**EGM_00739 Guanine nucleotide-binding protein subunit gamma, Macaca fascicularis**

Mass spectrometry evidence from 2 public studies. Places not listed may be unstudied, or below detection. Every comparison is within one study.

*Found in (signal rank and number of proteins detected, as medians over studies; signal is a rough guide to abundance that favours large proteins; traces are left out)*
  spinal cord	#380 of 5200 (1 study)
  cerebral cortex	#1100 of 5300 (1 study)
  liver	#1100 of 4300 (1 study)